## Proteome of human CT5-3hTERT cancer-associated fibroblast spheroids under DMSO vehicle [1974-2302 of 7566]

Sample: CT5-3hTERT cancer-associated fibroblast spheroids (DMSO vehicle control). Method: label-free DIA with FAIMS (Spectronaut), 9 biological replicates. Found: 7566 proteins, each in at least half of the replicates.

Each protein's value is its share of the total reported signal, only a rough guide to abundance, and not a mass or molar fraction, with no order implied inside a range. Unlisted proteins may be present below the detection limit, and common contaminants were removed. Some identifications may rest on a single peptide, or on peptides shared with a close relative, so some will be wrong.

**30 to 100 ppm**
AAAS, Aladin [Q9NRG9]
AASS, Alpha-aminoadipic semialdehyde synthase, mitochondrial [Q9UDR5]
ABCF3, ATP-binding cassette sub-family F member 3 [Q9NUQ8]
ACADS, Short-chain specific acyl-CoA dehydrogenase, mitochondrial [P16219]
ACAP2, Arf-GAP with coiled-coil, ANK repeat and PH domain-containing protein 2 [Q15057]
ACSF3, Malonate--CoA ligase ACSF3, mitochondrial [Q4G176]
ADARB1, Double-stranded RNA-specific editase 1 [P78563]
ADI1, Acireductone dioxygenase [Q9BV57]
ADK, Adenosine kinase [P55263]
ADO, 2-aminoethanethiol dioxygenase [Q96SZ5]
ADPRS, ADP-ribosylhydrolase ARH3 [Q9NX46]
AGFG1, Arf-GAP domain and FG repeat-containing protein 1 [P52594]
AGL, Glycogen debranching enzyme [P35573]
AIDA, Axin interactor, dorsalization-associated protein [Q96BJ3]
ALDH4A1, Delta-1-pyrroline-5-carboxylate dehydrogenase, mitochondrial [P30038]
ALG5, Dolichyl-phosphate beta-glucosyltransferase [Q9Y673]
ANKFY1, Rabankyrin-5 [Q9P2R3]
AP1S1, AP-1 complex subunit sigma-1A [P61966]
AP3M2, AP-3 complex subunit mu-2 [P53677]
AP3S1, AP-3 complex subunit sigma-1 [Q92572]
APIP, Methylthioribulose-1-phosphate dehydratase [Q96GX9]
APOO, MICOS complex subunit MIC26 [Q9BUR5]
APPL2, DCC-interacting protein 13-beta [Q8NEU8]
ARFGAP2, ADP-ribosylation factor GTPase-activating protein 2 [Q8N6H7]
ARFGEF2, Brefeldin A-inhibited guanine nucleotide-exchange protein 2 [Q9Y6D5]
ARHGAP17, Rho GTPase-activating protein 17 [Q68EM7]
ARHGEF7, Rho guanine nucleotide exchange factor 7 [Q14155]
ARL2, ADP-ribosylation factor-like protein 2 [P36404]
ARMC10, Armadillo repeat-containing protein 10 [Q8N2F6]
ATF1, Cyclic AMP-dependent transcription factor ATF-1 [P18846]
ATXN10, Ataxin-10 [Q9UBB4]
ATXN2L, Ataxin-2-like protein [Q8WWM7]
BMS1, Ribosome biogenesis protein BMS1 homolog [Q14692]
BOLA2, BolA-like protein 2 [Q9H3K6]
BUD31, Protein BUD31 homolog [P41223]
C11orf54, Ester hydrolase C11orf54 [Q9H0W9]
C8orf82, UPF0598 protein C8orf82 [Q6P1X6]
CAND2, Cullin-associated NEDD8-dissociated protein 2 [O75155]
CASP7, Caspase-7 [P55210]
CBX8, Chromobox protein homolog 8 [Q9HC52]
CCDC47, PAT complex subunit CCDC47 [Q96A33]
CCS, Copper chaperone for superoxide dismutase [O14618]
CD151, CD151 antigen [P48509]
CD2AP, CD2-associated protein [Q9Y5K6]
CD82, CD82 antigen [P27701]
CDK5RAP3, CDK5 regulatory subunit-associated protein 3 [Q96JB5]
CEP170, Centrosomal protein of 170 kDa [Q5SW79]
CIAO1, Probable cytosolic iron-sulfur protein assembly protein CIAO1 [O76071]
CLMP, CXADR-like membrane protein [Q9H6B4]
CLPTM1, Putative lipid scramblase CLPTM1 [O96005]
CLPX, ATP-dependent clpX-like chaperone, mitochondrial [O76031]
CNOT1, CCR4-NOT transcription complex subunit 1 [A5YKK6]
COL1A2, Collagen alpha-2(I) chain [P08123]
COPS8, COP9 signalosome complex subunit 8 [Q99627]
COPZ1, Coatomer subunit zeta-1 [P61923]
COX20, Cytochrome c oxidase assembly protein COX20, mitochondrial [Q5RI15]
COX5B, Cytochrome c oxidase subunit 5B, mitochondrial [P10606]
COX7A2L, Cytochrome c oxidase subunit 7A2-like, mitochondrial [O14548]
CPSF3, Cleavage and polyadenylation specificity factor subunit 3 [Q9UKF6]
CTNNBL1, Beta-catenin-like protein 1 [Q8WYA6]
CUL3, Cullin-3 [Q13618]
CYP2S1, Cytochrome P450 2S1 [Q96SQ9]
DAP3, Small ribosomal subunit protein mS29 [P51398]
DARS2, Aspartate--tRNA ligase, mitochondrial [Q6PI48]
DBT, Lipoamide acyltransferase component of branched-chain alpha-keto acid dehydrogenase complex, mitochondrial [P11182]
DDX54, ATP-dependent RNA helicase DDX54 [Q8TDD1]
DECR2, Peroxisomal 2,4-dienoyl-CoA reductase [(3E)-enoyl-CoA-producing] [Q9NUI1]
DERL1, Derlin-1 [Q9BUN8]
DIP2A, Disco-interacting protein 2 homolog A [Q14689]
DNAJA3, DnaJ homolog subfamily A member 3, mitochondrial [Q96EY1]
DNAJB1, DnaJ homolog subfamily B member 1 [P25685]
DNAJC19, Mitochondrial import inner membrane translocase subunit TIM14 [Q96DA6]
DNAJC2, DnaJ homolog subfamily C member 2 [Q99543]
DNPH1, 5-hydroxymethyl-dUMP N-hydrolase [O43598]
DPCD, Protein DPCD [Q9BVM2]
DPYD, Dihydropyrimidine dehydrogenase [NADP(+)] [Q12882]
DRAP1, Dr1-associated corepressor [Q14919]
DRG2, Developmentally-regulated GTP-binding protein 2 [P55039]
EBNA1BP2, Probable rRNA-processing protein EBP2 [Q99848]
ECI2, Enoyl-CoA delta isomerase 2 [O75521]
EEF1E1, Eukaryotic translation elongation factor 1 epsilon-1 [O43324]
EFL1, Elongation factor-like GTPase 1 [Q7Z2Z2]
EGFR, Epidermal growth factor receptor [P00533]
EIF2AK4, eIF-2-alpha kinase GCN2 [Q9P2K8]
EIF2B1, Translation initiation factor eIF2B subunit alpha [Q14232]
EIF2B2, Translation initiation factor eIF2B subunit beta [P49770]
EIF3J, Eukaryotic translation initiation factor 3 subunit J [O75822]
ELMO2, Engulfment and cell motility protein 2 [Q96JJ3]
EMG1, Ribosomal RNA small subunit methyltransferase NEP1 [Q92979]
EML3, Echinoderm microtubule-associated protein-like 3 [Q32P44]
EML4, Echinoderm microtubule-associated protein-like 4 [Q9HC35]
ENDOG, Endonuclease G, mitochondrial [Q14249]
ENSEMBL:ENSBTAP00000016046, taurus) similar to fibulin-1 C isoform 1
EPB41L1, Band 4.1-like protein 1 [Q9H4G0]
EPS15L1, Epidermal growth factor receptor substrate 15-like 1 [Q9UBC2]
ERBIN, Erbin [Q96RT1]
ERH, Enhancer of rudimentary homolog [P84090]
ERI3, ERI1 exoribonuclease 3 [O43414]
ETFDH, Electron transfer flavoprotein-ubiquinone oxidoreductase, mitochondrial [Q16134]
EXOC1, Exocyst complex component 1 [Q9NV70]
EXOC3, Exocyst complex component 3 [O60645]
EXOC7, Exocyst complex component 7 [Q9UPT5]
FAM91A1, Protein FAM91A1 [Q658Y4]
FAM98B, Protein FAM98B [Q52LJ0]
FBLN1, Fibulin-1 [P23142]
FBN2, Fibrillin-2 [P35556]
FEN1, Flap endonuclease 1 [P39748]
FLYWCH2, FLYWCH family member 2 [Q96CP2]
FOCAD, Focadhesin [Q5VW36]
FTH1, Ferritin heavy chain [P02794]
FTL, Ferritin light chain [P02792]
FTSJ3, pre-rRNA 2'-O-ribose RNA methyltransferase FTSJ3 [Q8IY81]
GABARAPL1, Gamma-aminobutyric acid receptor-associated protein-like 1 [Q9H0R8]
GGCT, Gamma-glutamylcyclotransferase [O75223]
GJA1, Gap junction alpha-1 protein [P17302]
GLYR1, Cytokine-like nuclear factor N-PAC [Q49A26]
GMDS, GDP-mannose 4,6 dehydratase [O60547]
GMPPA, Mannose-1-phosphate guanylyltransferase regulatory subunit alpha [Q96IJ6]
GNPDA2, Glucosamine-6-phosphate deaminase 2 [Q8TDQ7]
GOLT1B, Vesicle transport protein GOT1B [Q9Y3E0]
GPNMB, Transmembrane glycoprotein NMB [Q14956]
GSK3B, Glycogen synthase kinase-3 beta [P49841]
HDGFL2, Hepatoma-derived growth factor-related protein 2 [Q7Z4V5]
HDGFL3, Hepatoma-derived growth factor-related protein 3 [Q9Y3E1]
HEATR1, HEAT repeat-containing protein 1 [Q9H583]
HEATR5B, HEAT repeat-containing protein 5B [Q9P2D3]
HERC4, Probable E3 ubiquitin-protein ligase HERC4 [Q5GLZ8]
HIBCH, 3-hydroxyisobutyryl-CoA hydrolase, mitochondrial [Q6NVY1]
HLA-B, HLA class I histocompatibility antigen, B alpha chain [P01889]
HMBS, Porphobilinogen deaminase [P08397]
HMOX1, Heme oxygenase 1 [P09601]
HNRNPH2, Heterogeneous nuclear ribonucleoprotein H2 [P55795]
HS1BP3, HCLS1-binding protein 3 [Q53T59]
HSDL1, Inactive hydroxysteroid dehydrogenase-like protein 1 [Q3SXM5]
HTATIP2, Protein HTATIP2 [Q9BUP3]
HTRA2, Serine protease HTRA2, mitochondrial [O43464]
IAH1, Isoamyl acetate-hydrolyzing esterase 1 homolog [Q2TAA2]
IDI1, Isopentenyl-diphosphate Delta-isomerase 1 [Q13907]
IFT27, Intraflagellar transport protein 27 homolog [Q9BW83]
ILKAP, Integrin-linked kinase-associated serine/threonine phosphatase 2C [Q9H0C8]
INF2, Inverted formin-2 [Q27J81]
ITPA, Inosine triphosphate pyrophosphatase [Q9BY32]
ITPR1, Inositol 1,4,5-trisphosphate-gated calcium channel ITPR1 [Q14643]
JCAD, Junctional cadherin 5-associated protein [Q9P266]
KIF1B, Kinesin-like protein KIF1B [O60333]
KPNA6, Importin subunit alpha-7 [O60684]
LAMTOR3, Ragulator complex protein LAMTOR3 [Q9UHA4]
LARS2, Leucine--tRNA ligase, mitochondrial [Q15031]
LGSN, Lengsin [Q5TDP6]
LSM8, U6 snRNA-associated Sm-like protein LSm8 [O95777]
MAN2A1, Alpha-mannosidase 2 [Q16706]
MAN2B2, Epididymis-specific alpha-mannosidase [Q9Y2E5]
MAP4K4, Mitogen-activated protein kinase kinase kinase kinase 4 [O95819]
MAPRE1, Microtubule-associated protein RP/EB family member 1 [Q15691]
MAVS, Mitochondrial antiviral-signaling protein [Q7Z434]
MCCC1, Methylcrotonoyl-CoA carboxylase subunit alpha, mitochondrial [Q96RQ3]
MEMO1, Protein MEMO1 [Q9Y316]
MGAT1, Alpha-1,3-mannosyl-glycoprotein 2-beta-N-acetylglucosaminyltransferase [P26572]
MICU1, Calcium uptake protein 1, mitochondrial [Q9BPX6]
MMGT1, ER membrane protein complex subunit 5 [Q8N4V1]
MMS19, MMS19 nucleotide excision repair protein homolog [Q96T76]
MON2, Protein MON2 homolog [Q7Z3U7]
MRE11, Double-strand break repair protein MRE11 [P49959]
MRGPRF, Mas-related G-protein coupled receptor member F [Q96AM1]
MRI1, Methylthioribose-1-phosphate isomerase [Q9BV20]
MROH1, Maestro heat-like repeat-containing protein family member 1 [Q8NDA8]
MRPL1, Large ribosomal subunit protein uL1m [Q9BYD6]
MRPL11, Large ribosomal subunit protein uL11m [Q9Y3B7]
MRPL15, Large ribosomal subunit protein uL15m [Q9P015]
MRPL2, Large ribosomal subunit protein uL2m [Q5T653]
MRPL21, Large ribosomal subunit protein bL21m [Q7Z2W9]
MRPL24, Large ribosomal subunit protein uL24m [Q96A35]
MRPL37, Large ribosomal subunit protein mL37 [Q9BZE1]
MRPL47, Large ribosomal subunit protein uL29m [Q9HD33]
MRPL9, Large ribosomal subunit protein bL9m [Q9BYD2]
MRPS14, Small ribosomal subunit protein uS14m [O60783]
MRPS15, Small ribosomal subunit protein uS15m [P82914]
MRPS24, Small ribosomal subunit protein uS3m [Q96EL2]
MRPS35, Small ribosomal subunit protein mS35 [P82673]
MRPS5, Small ribosomal subunit protein uS5m [P82675]
MT2A, Metallothionein-2 [P02795]
MTA3, Metastasis-associated protein MTA3 [Q9BTC8]
MVD, Diphosphomevalonate decarboxylase [P53602]
NAXE, NAD(P)H-hydrate epimerase [Q8NCW5]
NCEH1, Neutral cholesterol ester hydrolase 1 [Q6PIU2]
NDRG3, Protein NDRG3 [Q9UGV2]
NDUFA7, NADH dehydrogenase [ubiquinone] 1 alpha subcomplex subunit 7 [O95182]
NDUFB6, NADH dehydrogenase [ubiquinone] 1 beta subcomplex subunit 6 [O95139]
NEMF, Ribosome quality control complex subunit NEMF [O60524]
NIBAN1, Protein Niban 1 [Q9BZQ8]
NIPSNAP3A, Protein NipSnap homolog 3A [Q9UFN0]
NIT1, Deaminated glutathione amidase [Q86X76]
NOC2L, Nucleolar complex protein 2 homolog [Q9Y3T9]
NOC3L, Nucleolar complex protein 3 homolog [Q8WTT2]
NOL6, Nucleolar protein 6 [Q9H6R4]
NPLOC4, Nuclear protein localization protein 4 homolog [Q8TAT6]
NRBP1, Nuclear receptor-binding protein [Q9UHY1]
NRM, Nurim [Q8IXM6]
NSUN2, RNA cytosine C(5)-methyltransferase NSUN2 [Q08J23]
NUCB1, Nucleobindin-1 [Q02818]
NUP50, Nuclear pore complex protein Nup50 [Q9UKX7]
NXF1, Nuclear RNA export factor 1 [Q9UBU9]
OSGEP, tRNA N6-adenosine threonylcarbamoyltransferase [Q9NPF4]
OXA1L, Mitochondrial inner membrane protein OXA1L [Q15070]
PAIP1, Polyadenylate-binding protein-interacting protein 1 [Q9H074]
PALS2, Protein PALS2 [Q9NZW5]
PANK4, 4'-phosphopantetheine phosphatase [Q9NVE7]
PAXX, Protein PAXX [Q9BUH6]
PDS5A, Sister chromatid cohesion protein PDS5 homolog A [Q29RF7]
PEF1, Peflin [Q9UBV8]
PGPEP1, Pyroglutamyl-peptidase 1 [Q9NXJ5]
PIP4P2, Type 2 phosphatidylinositol 4,5-bisphosphate 4-phosphatase [Q8N4L2]
PITPNA, Phosphatidylinositol transfer protein alpha isoform [Q00169]
PLCB3, 1-phosphatidylinositol 4,5-bisphosphate phosphodiesterase beta-3 [Q01970]
PLCG1, 1-phosphatidylinositol 4,5-bisphosphate phosphodiesterase gamma-1 [P19174]
PLCH1, 1-phosphatidylinositol 4,5-bisphosphate phosphodiesterase eta-1 [Q4KWH8]
PLEKHO2, Pleckstrin homology domain-containing family O member 2 [Q8TD55]
POFUT2, GDP-fucose protein O-fucosyltransferase 2 [Q9Y2G5]
POGLUT1, Protein O-glucosyltransferase 1 [Q8NBL1]
POLR1C, DNA-directed RNA polymerases I and III subunit RPAC1 [O15160]
PPIH, Peptidyl-prolyl cis-trans isomerase H [O43447]
PPIL1, Peptidyl-prolyl cis-trans isomerase-like 1 [Q9Y3C6]
PPM1B, Protein phosphatase 1B [O75688]
PPOX, Protoporphyrinogen oxidase [P50336]
PPP1CC, Serine/threonine-protein phosphatase PP1-gamma catalytic subunit [P36873]
PPP2R5D, Serine/threonine-protein phosphatase 2A 56 kDa regulatory subunit delta isoform [Q14738]
PPP5C, Serine/threonine-protein phosphatase 5 [P53041]
PRPSAP2, Phosphoribosyl pyrophosphate synthase-associated protein 2 [O60256]
PRRC2A, Protein PRRC2A [P48634]
PRRC2C, Protein PRRC2C [Q9Y520]
PSPH, Phosphoserine phosphatase [P78330]
PTEN, Phosphatidylinositol 3,4,5-trisphosphate 3-phosphatase and dual-specificity protein phosphatase PTEN [P60484]
PTPRK, Receptor-type tyrosine-protein phosphatase kappa [Q15262]
PURB, Transcriptional regulator protein Pur-beta [Q96QR8]
PUS1, Pseudouridylate synthase 1 homolog [Q9Y606]
QDPR, Dihydropteridine reductase [P09417]
QKI, KH domain-containing RNA-binding protein QKI [Q96PU8]
RAB27B, Ras-related protein Rab-27B [O00194]
RAB34, Ras-related protein Rab-34 [Q9BZG1]
RAC1, Ras-related C3 botulinum toxin substrate 1 [P63000]
RAE1, mRNA export factor RAE1 [P78406]
RANBP3, Ran-binding protein 3 [Q9H6Z4]
RAP1GDS1, Rap1 GTPase-GDP dissociation stimulator 1 [P52306]
RBM15, RNA-binding protein 15 [Q96T37]
RBPMS, RNA-binding protein with multiple splicing [Q93062]
REEP5, Receptor expression-enhancing protein 5 [Q00765]
RELA, Transcription factor p65 [Q04206]
RHOC, Rho-related GTP-binding protein RhoC [P08134]
RHOT1, Mitochondrial Rho GTPase 1 [Q8IXI2]
RMDN3, Regulator of microtubule dynamics protein 3 [Q96TC7]
RMND1, Required for meiotic nuclear division protein 1 homolog [Q9NWS8]
RNF213, E3 ubiquitin-protein ligase RNF213 [Q63HN8]
RPL22L1, Ribosomal protein eL22-like [Q6P5R6]
RRM1, Ribonucleoside-diphosphate reductase large subunit [P23921]
RRP1B, Ribosomal RNA processing protein 1 homolog B [Q14684]
SAP18, Histone deacetylase complex subunit SAP18 [O00422]
SCAMP2, Secretory carrier-associated membrane protein 2 [O15127]
SCRIB, Protein scribble homolog [Q14160]
SDF4, 45 kDa calcium-binding protein [Q9BRK5]
SGPL1, Sphingosine-1-phosphate lyase 1 [O95470]
SKIC2, Superkiller complex protein 2 [Q15477]
SKIC3, Superkiller complex protein 3 [Q6PGP7]
SLC17A5, Sialin [Q9NRA2]
SLC25A10, Mitochondrial dicarboxylate carrier [Q9UBX3]
SLC2A1, Solute carrier family 2, facilitated glucose transporter member 1 [P11166]
SLC37A3, Sugar phosphate exchanger 3 [Q8NCC5]
SLC44A2, Choline transporter-like protein 2 [Q8IWA5]
SLC7A11, Cystine/glutamate transporter [Q9UPY5]
SMARCA4, SWI/SNF-related matrix-associated actin-dependent regulator of chromatin subfamily A member 4 [P51532]
SMARCC2, SWI/SNF complex subunit SMARCC2 [Q8TAQ2]
SNU13, NHP2-like protein 1 [P55769]
SNX17, Sorting nexin-17 [Q15036]
SOD3, Extracellular superoxide dismutase [Cu-Zn] [P08294]
SPCS1, Signal peptidase complex subunit 1 [Q9Y6A9]
SPG21, Maspardin [Q9NZD8]
SRP14, Signal recognition particle 14 kDa protein [P37108]
SRSF10, Serine/arginine-rich splicing factor 10 [O75494]
SRSF9, Serine/arginine-rich splicing factor 9 [Q13242]
STAT5B, Signal transducer and activator of transcription 5B [P51692]
STAU1, Double-stranded RNA-binding protein Staufen homolog 1 [O95793]
STAU2, Double-stranded RNA-binding protein Staufen homolog 2 [Q9NUL3]
SUPV3L1, ATP-dependent RNA helicase SUPV3L1, mitochondrial [Q8IYB8]
SURF1, Surfeit locus protein 1 [Q15526]
TACO1, Translational activator of cytochrome c oxidase 1 [Q9BSH4]
TAP2, Antigen peptide transporter 2 [Q03519]
TBCC, Tubulin-specific chaperone C [Q15814]
TBCD, Tubulin-specific chaperone D [Q9BTW9]
TBK1, Serine/threonine-protein kinase TBK1 [Q9UHD2]
TBL1X, F-box-like/WD repeat-containing protein TBL1X [O60907]
TBRG4, FAST kinase domain-containing protein 4 [Q969Z0]
TCEA1, Transcription elongation factor A protein 1 [P23193]
TECR, Very-long-chain enoyl-CoA reductase [Q9NZ01]
TEX10, Testis-expressed protein 10 [Q9NXF1]
TGFB1, Transforming growth factor beta-1 proprotein [P01137]
THBS1, Thrombospondin-1 [P07996]
THOC1, THO complex subunit 1 [Q96FV9]
TIGAR, Fructose-2,6-bisphosphatase TIGAR [Q9NQ88]
TJP1, Tight junction protein 1 [Q07157]
TM9SF1, Transmembrane 9 superfamily member 1 [O15321]
TMEM165, Putative divalent cation/proton antiporter TMEM165 [Q9HC07]
TMEM167A, Protein kish-A [Q8TBQ9]
TMEM214, Transmembrane protein 214 [Q6NUQ4]
TNFRSF11B, Tumor necrosis factor receptor superfamily member 11B [O00300]
TNPO2, Transportin-2 [O14787]
TP53I3, Quinone oxidoreductase PIG3 [Q53FA7]
TP53RK, EKC/KEOPS complex subunit TP53RK [Q96S44]
TRPV2, Transient receptor potential cation channel subfamily V member 2 [Q9Y5S1]
TSG101, Tumor susceptibility gene 101 protein [Q99816]
TTC28, Tetratricopeptide repeat protein 28 [Q96AY4]
TUBA1C, Tubulin alpha-1C chain [Q9BQE3]
TXNDC12, Thioredoxin domain-containing protein 12 [O95881]
UBA5, Ubiquitin-like modifier-activating enzyme 5 [Q9GZZ9]
UBXN1, UBX domain-containing protein 1 [Q04323]
UMPS, Uridine 5'-monophosphate synthase [P11172]
UNC119B, Protein unc-119 homolog B [A6NIH7]
UTP18, U3 small nucleolar RNA-associated protein 18 homolog [Q9Y5J1]
UTRN, Utrophin [P46939]
VAMP3, Vesicle-associated membrane protein 3 [Q15836]
VAT1L, Synaptic vesicle membrane protein VAT-1 homolog-like [Q9HCJ6]
WDR75, WD repeat-containing protein 75 [Q8IWA0]
WFS1, Wolframin [O76024]
XRN1, 5'-3' exoribonuclease 1 [Q8IZH2]
YTHDF1, YTH domain-containing family protein 1 [Q9BYJ9]
YTHDF3, YTH domain-containing family protein 3 [Q7Z739]
ZBED5, Zinc finger BED domain-containing protein 5 [Q49AG3]
ZC3H14, Zinc finger CCCH domain-containing protein 14 [Q6PJT7]
ZFPL1, Zinc finger protein-like 1 [O95159]
ZFR, Zinc finger RNA-binding protein [Q96KR1]
ZNF512, Zinc finger protein 512 [Q96ME7]